PPP2R1A (Serine/threonine-protein phosphatase 2A 65 kDa regulatory subunit A alpha isoform) in Homo sapiens (entries 1 to 258 of 1293)

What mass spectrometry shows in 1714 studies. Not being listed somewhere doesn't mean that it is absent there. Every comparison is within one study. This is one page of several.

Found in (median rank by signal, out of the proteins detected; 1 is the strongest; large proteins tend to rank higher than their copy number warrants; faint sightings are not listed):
• premotor cortex	#62 of 3700 (1 study)
• hippocampal graft (Homo sapiens with Mus musculus)	#97 of 7600 (1 study)
• SaOS-2 cells	#96 of 7000 (1 study)
• brain organoids (Homo sapiens with Oropouche virus)	#85 of 5200 (1 study)
• RS4;11 cells	#95 of 5800 (1 study)
• iPSC-derived astrocytes (Homo sapiens with JC polyomavirus)	#110 of 7600 (1 study)
• pluripotent stem cell-derived neurons	#87 of 4100 (1 study)
• IMR-90 cells	#120 of 7500 (1 study)
• MM6 cells	#110 of 5900 (1 study)
• Ewing sarcoma cells	#120 of 7300 (1 study)
• intestinal epithelial cell monolayers	#110 of 5500 (1 study)
• organotypic epidermis	#130 of 6700 (1 study)
• medulloblastoma tumor	#140 of 8300 (1 study)
• 1321N1 cells	#170 of 11000 (1 study)
• HCC827 cells	#110 of 4500 (2 studies, 62 to 160)
• SET-2 cells	#130 of 5900 (1 study)
• BJ fibroblasts	#84 of 2500 (1 study)
• differentiated neural progenitor cells	#130 of 5900 (1 study)
• GSC456 glioblastoma stem cells	#140 of 7000 (1 study)
• epithelial cells	#91 of 2900 (1 study)
• MRC-5 cells (Homo sapiens with Simian adenovirus Y25 with Severe acute respiratory syndrome coronavirus 2)	#130 of 5900 (1 study)
• EGI-1 cells	#130 of 5800 (1 study)
• SKOV3-IP1 cells	#140 of 6300 (1 study)
• iPSC-derived myoblasts	#140 of 5700 (1 study)
• OCI-AML5 cells	#140 of 5900 (1 study)
• Mono-Mac-6 cells	#140 of 6000 (1 study)
• hESC-derived organoids	#160 of 7200 (1 study)
• ME-1 cells	#140 of 5800 (1 study)
• EOL-1 cells	#140 of 5900 (1 study)
• OECM-1 cells	#160 of 6700 (1 study)
• OV81.2 cells	#160 of 7200 (1 study)
• frontal lobe	#100 of 3000 (1 study)
• glioma stem cells	#160 of 7000 (3 studies, 79 to 180)
• GAMG cells	#160 of 7000 (2 studies, 88 to 240)
• UT-7 cells	#150 of 5900 (1 study)
• pancreatic neuroendocrine neoplasm	#160 of 7000 (1 study)
• Ewing sarcoma xenograft tumors (Homo sapiens with Mus musculus)	#150 of 5600 (1 study)
• medulloblastoma	#180 of 7700 (2 studies, 140 to 220)
• PNT1A cells	#150 of 5300 (1 study)
• SW1990 cells	#170 of 7000 (1 study)
• induced neurons	#160 of 5900 (5 studies, 110 to 260)
• 92-1 cells	#110 of 2900 (1 study)
• Flp-In 293 cells	#180 of 7700 (1 study)
• OCI-AML3 cells	#140 of 4300 (3 studies, 130 to 360)
• ACH-3P cells	#110 of 2600 (1 study)
• COR-L24 cells	#200 of 8500 (1 study)
• A673 cells	#170 of 5900 (2 studies, 120 to 220)
• LS1034 cells	#200 of 7900 (1 study)
• hepatic progenitor cells	#130 of 3400 (1 study)
• patient-derived tumoroids	#180 of 6600 (1 study)
• NT2-D1 cells	#160 of 4800 (1 study)
• MOLT-4 cells	#170 of 5600 (2 studies, 130 to 210)
• A549-ACE2 cells (Homo sapiens with Severe acute respiratory syndrome coronavirus 2)	#170 of 5700 (3 studies, 140 to 270)
• A549 cells (Homo sapiens with Simian adenovirus Y25 with Severe acute respiratory syndrome coronavirus 2)	#180 of 6400 (1 study)
• ML-2 cells	#180 of 5800 (1 study)
• QBI-293 cells	#190 of 7000 (1 study)
• MCF7 and T47D cells	#200 of 7400 (1 study)
• mammary epithelial and breast cancer cell lines	#150 of 4300 (1 study)
• NT2 cells	#180 of 6100 (2 studies, 130 to 230)
• BJ-5ta cells	#190 of 6400 (1 study)
• SU-DIPGXIII cells	#120 of 2600 (1 study)
• mural thrombus	#98 of 1700 (1 study)
• memory T cells	#180 of 5500 (1 study)
• lentoid bodies	#220 of 8700 (1 study)
• THP-1 cells (Homo sapiens with Semliki Forest virus)	#170 of 4900 (1 study)
• naive T cells	#170 of 5400 (1 study)
• KG-1a cells	#180 of 6000 (1 study)
• 293T cells (Homo sapiens with Severe acute respiratory syndrome coronavirus 2)	#210 of 7600 (1 study)
• bronchial epithelial cells (Homo sapiens with Severe acute respiratory syndrome-related coronavirus)	#180 of 5400 (1 study)
• A549-ACE2 cells	#180 of 5700 (3 studies, 140 to 260)
• lung microvascular endothelial cells	#160 of 4600 (1 study)
• neural stem cell spheroids	#120 of 2600 (1 study)
• Panc 10.05 cells	#180 of 5500 (1 study)
• HEK293 Flp-In cells	#220 of 8400 (1 study)
• SD-1 cells	#180 of 5700 (1 study)
• HEL92.1.7 cells	#190 of 5800 (1 study)
• cortical organoids	#170 of 4800 (5 studies, 81 to 420)
• OCI-Ly1 cells	#220 of 7900 (1 study)
• cortical neurons	#120 of 2200 (1 study)
• bronchial epithelial cells (Homo sapiens with Severe acute respiratory syndrome coronavirus 2)	#180 of 5400 (1 study)
• SIG-M5 cells	#190 of 5800 (1 study)
• HUVEC-CS cells	#190 of 5900 (1 study)
• NCI-H660 cells	#240 of 9500 (1 study)
• OCI-AML2 cells	#180 of 5200 (2 studies, 180 to 190)
• lymphoma cell lines	#240 of 9100 (1 study)
• iPSC-derived cardiac cells	#210 of 6800 (1 study)
• PLB-985 cells	#200 of 5900 (1 study)
• MAST109 cells	#240 of 8700 (1 study)
• H9 embryonic stem cells	#170 of 4600 (1 study)
• OE19 cells	#150 of 3200 (1 study)
• pancreatic cancer cells	#200 of 6300 (3 studies, 200 to 970)
• placenta barrier model	#220 of 7000 (1 study)
• Mast97 cells	#240 of 8700 (1 study)
• PL-21 cells	#200 of 5700 (1 study)
• A549 cells (Homo sapiens with Influenza B virus)	#190 of 5300 (1 study)
• NB4 cells	#180 of 4900 (2 studies, 170 to 200)
• KG-1 cells	#200 of 6000 (1 study)
• HFF-1 cells (Homo sapiens with Human betaherpesvirus 5)	#190 of 5100 (1 study)
• low-grade serous ovarian cancer cells	#150 of 3400 (1 study)
• tumor	#210 of 6200 (1 study)
• bone marrow stromal stem cells	#160 of 3700 (1 study)
• SK-MEL-147 cells	#240 of 8000 (1 study)
• A549-hACE2 cells	#220 of 6700 (1 study)
• stem cell-derived cardiomyocyte aggregates	#170 of 4000 (1 study)
• SQ20B cells	#150 of 3200 (1 study)
• MKL-1 cells (Homo sapiens with Merkel cell polyomavirus)	#170 of 3900 (1 study)
• A549-hACE2 cells (Homo sapiens with Severe acute respiratory syndrome coronavirus 2)	#220 of 6700 (1 study)
• iPSC-derived neuronal cells	#240 of 7600 (1 study)
• enteroids	#210 of 6300 (1 study)
• iPSC-derived dopaminergic neurons	#250 of 8800 (1 study)
• KM12SM cells	#220 of 6700 (1 study)
• H1975 cells	#150 of 3000 (1 study)
• perirhinal cortex	#190 of 4900 (1 study)
• pancreatic duct-like organoids	#200 of 5200 (2 studies, 190 to 200)
• TT cells	#250 of 8100 (1 study)
• pancreatic stroma	#120 of 2000 (1 study)
• kidney tubular epithelial cells	#270 of 9200 (1 study)
• UPMM3 cells	#160 of 3200 (1 study)
• iPSC-derived neurons	#230 of 6800 (6 studies, 120 to 320)
• WaGa cells (Homo sapiens with Merkel cell polyomavirus)	#180 of 4200 (1 study)
• kidney organoids	#170 of 3800 (2 studies, 120 to 220)
• frontal cortex	#170 of 3500 (6 studies, 130 to 420)
• stem cell-derived cerebral organoids	#210 of 5600 (1 study)
• temporal cortex	#200 of 4800 (2 studies, 170 to 220)
• KCNR cells	#260 of 8700 (1 study)
• N/TERT keratinocytes	#190 of 4700 (1 study)
• naive pluripotent stem cells	#180 of 4300 (1 study)
• UPMD2 cells	#160 of 3200 (1 study)
• cerebral thrombus	#66 of 530 (1 study)
• NCI-H1975 cells	#210 of 5500 (2 studies, 190 to 230)
• glioblastoma tumor	#160 of 3100 (1 study)
• HEK293 cells	#210 of 5300 (54 studies, middle half 180 to 330)
• tumor pericytes	#220 of 5600 (1 study)
• 293T cells	#210 of 5400 (2 studies, 210 to 220)
• HLE-B3 cells	#200 of 4600 (1 study)
• JeKo-1 cells	#220 of 5500 (1 study)
• A549 cells (Homo sapiens with Human adenovirus C serotype 5)	#220 of 5600 (1 study)
• SNU-475 cells	#94 of 1000 (1 study)
• RKO cells	#210 of 5200 (9 studies, middle half 200 to 380)
• SKM-1 cells	#230 of 6000 (1 study)
• occipital cortex	#180 of 3800 (1 study)
• SK-N-BE(2) cells (Homo sapiens with Human alphaherpesvirus 3)	#220 of 5600 (1 study)
• prostate tumor xenograft	#120 of 1500 (1 study)
• hepatocyte-like cells	#170 of 3300 (1 study)
• HK-2 cells (Homo sapiens with Severe acute respiratory syndrome coronavirus 2)	#200 of 4300 (1 study)
• HAP1 cells	#250 of 7000 (12 studies, middle half 250 to 320)
• BxPC-3 cells	#170 of 3300 (3 studies, 170 to 280)
• UM-UC-3 cells	#190 of 4100 (2 studies, 140 to 250)
• DU145 cells	#240 of 6200 (2 studies, 220 to 250)
• AsPC-1 cells	#190 of 4000 (3 studies, 190 to 270)
• BLM cells	#270 of 7700 (1 study)
• HFFF-TERT fibroblasts	#250 of 6900 (2 studies, 220 to 290)
• Calu-3 cells (Homo sapiens with Severe acute respiratory syndrome coronavirus 2)	#260 of 7400 (4 studies, 220 to 340)
• SK-N-SH cells (Homo sapiens with Severe acute respiratory syndrome coronavirus 2)	#210 of 4600 (1 study)
• HFFF-TERT fibroblasts (Homo sapiens with Vaccinia virus)	#260 of 6900 (2 studies, 220 to 300)
• paraganglioma	#180 of 3500 (1 study)
• H4 cells	#220 of 5100 (1 study)
• OKF6/TERT1 cells	#200 of 4100 (1 study)
• Expi293F cells	#180 of 3400 (1 study)
• SH-SY5Y cells	#260 of 7100 (16 studies, middle half 220 to 300)
• teratoma	#180 of 3400 (1 study)
• MNT-1 cells	#240 of 5800 (2 studies, 85 to 390)
• internal thoracic artery endothelial cells	#170 of 3000 (1 study)
• SCC13 cells	#210 of 4400 (1 study)
• infrarenal aorta	#150 of 2300 (1 study)
• iPSC-derived retinal pigment epithelium	#270 of 7600 (1 study)
• thymus	#180 of 3100 (1 study)
• urothelial cells (Homo sapiens with BK polyomavirus)	#280 of 7500 (1 study)
• iPSC-derived neural cells	#290 of 8300 (1 study)
• cholangiocytes	#280 of 7500 (1 study)
• AC16 cells (Homo sapiens with Severe acute respiratory syndrome coronavirus 2)	#210 of 4400 (1 study)
• KARPAS-45 cells	#190 of 3400 (1 study)
• WM239A cells	#270 of 7200 (1 study)
• HBEC3-KT cells	#220 of 4600 (1 study)
• cerebellum	#200 of 3700 (5 studies, 120 to 270)
• cancer cell lines	#270 of 6900 (2 studies, 130 to 410)
• urothelial cells	#280 of 7500 (1 study)
• induced pluripotent stem cells	#270 of 7000 (20 studies, middle half 200 to 320)
• cardiac endothelial cells	#300 of 8400 (1 study)
• RCC4 cells	#260 of 6300 (1 study)
• NCI-H1650 cells	#190 of 3300 (1 study)
• dermal lymphatic endothelial cells	#220 of 4600 (1 study)
• trophoblast stem cells	#240 of 5200 (2 studies, 160 to 320)
• ALL-SIL cells	#190 of 3300 (1 study)
• olfactory neuroepithelial cells	#180 of 2900 (1 study)
• cultured adipocytes	#260 of 6000 (1 study)
• mammary xenograft tumor (Homo sapiens with Mus musculus)	#300 of 8100 (1 study)
• lung endothelial cells	#310 of 8500 (1 study)
• iPSC-derived cardiomyocyte differentiation culture	#220 of 4400 (1 study)
• neural progenitor cells	#250 of 5700 (5 studies, 180 to 540)
• middle temporal gyrus	#190 of 3200 (1 study)
• neural stem cells	#310 of 8400 (2 studies, 270 to 350)
• PC-3 cells	#260 of 5800 (10 studies, middle half 180 to 300)
• entorhinal cortex	#240 of 4800 (1 study)
• kidney endothelial cells	#320 of 8500 (1 study)
• hippocampus	#220 of 4100 (4 studies, 150 to 240)
• temporal lobe	#210 of 3800 (1 study)
• dermal microvascular endothelial cells	#280 of 6700 (2 studies, 250 to 320)
• brain endothelial cells	#320 of 8500 (1 study)
• cerebral cortex	#240 of 4600 (6 studies, 150 to 800)
• LM3 cells	#250 of 5300 (1 study)
• MFM223 and MDA-MB-231 cells	#290 of 6900 (1 study)
• 2102Ep cells	#200 of 3200 (1 study)
• brown adipocytes	#200 of 3100 (1 study)
• LNCaP cells	#250 of 5000 (8 studies, middle half 210 to 300)
• induced regulatory T cells	#210 of 3500 (1 study)
• sensorimotor cortex	#200 of 3200 (1 study)
• renal proximal tubular epithelial cells (Homo sapiens with BK polyomavirus)	#310 of 7500 (1 study)
• liver endothelial cells	#330 of 8400 (1 study)
• U-87 MG cells	#260 of 5200 (4 studies, 230 to 500)
• 22Rv1 cells	#260 of 5100 (9 studies, middle half 200 to 360)
• blood outgrowth endothelial cells	#330 of 8300 (1 study)
• amygdala	#150 of 1700 (1 study)
• monocyte-derived mature dendritic cells (Homo sapiens with Human alphaherpesvirus 1)	#220 of 3900 (1 study)
• A549-ACE2 cells (Homo sapiens with Severe acute respiratory syndrome-related coronavirus)	#270 of 5700 (1 study)
• MDA-MB-468 cells	#270 of 5600 (5 studies, 240 to 660)
• HCT116 cells	#250 of 4900 (33 studies, middle half 190 to 360)
• MD55A3 cells	#320 of 7700 (1 study)
• T2 cells	#250 of 4700 (1 study)
• Kasumi-1 cells	#240 of 4500 (3 studies, 190 to 260)
• SW1463 cells	#340 of 8600 (1 study)
• HFF-1 cells (Homo sapiens with Monkeypox virus)	#200 of 3000 (1 study)
• U1 cells (Homo sapiens with Human immunodeficiency virus 1)	#290 of 6400 (1 study)
• UPMM2 cells	#200 of 3000 (1 study)
• Flp-In T-REx 293 cells	#330 of 8300 (1 study)
• cancer-associated fibroblasts	#300 of 6700 (2 studies, 180 to 420)
• parietal cortex	#220 of 3700 (1 study)
• Tig120 fibroblasts	#220 of 3500 (1 study)
• keratinocytes	#240 of 4100 (6 studies, 180 to 570)
• colon cancer cells	#290 of 6100 (1 study)
• BeWo b30 cells	#240 of 4000 (1 study)
• Jurkat cells	#260 of 5000 (18 studies, middle half 220 to 360)
• DKFZ-BT66 cells	#280 of 5700 (1 study)
• HEK293T cells	#260 of 4700 (50 studies, middle half 200 to 340)
• THP-1 macrophages	#240 of 4000 (10 studies, middle half 200 to 380)
• KM12C cells	#310 of 6800 (1 study)
• 143B cells	#250 of 4500 (1 study)
• olfactory bulb	#210 of 3000 (2 studies, 110 to 300)
• pancreatic stellate cells	#200 of 2800 (2 studies, 140 to 260)
• UMRC-2 cells	#180 of 2400 (1 study)
• alveolar type 2 epithelial cells	#190 of 2600 (1 study)
• iPSC-derived podocytes	#220 of 3400 (1 study)
• trophectoderm stem cells	#210 of 3000 (1 study)
• cultured cancer cells	#340 of 8300 (1 study)
• NCI-H2030 cells	#280 of 5600 (2 studies, 270 to 290)
• AC16 cells	#300 of 6500 (2 studies)
• CA1 region of hippocampus	#280 of 5300 (1 study)
• B-ALL cells	#160 of 1800 (1 study)
• NCI-H1568 cells	#320 of 7200 (1 study)
• ERα-CALUX cells	#260 of 4700 (1 study)
• RC-K8 cells	#340 of 7800 (1 study)
• dorsolateral prefrontal cortex	#200 of 2800 (1 study)
• MIA PaCa-2 cells	#270 of 5100 (13 studies, middle half 240 to 320)
• GP2d cells	#300 of 6200 (1 study)
• activated CD4+ T cells	#220 of 3400 (1 study)
• RD cells	#330 of 7700 (2 studies, 270 to 400)
• endothelial colony forming cells	#350 of 8300 (1 study)
• liver sinusoidal endothelial cells	#320 of 6800 (1 study)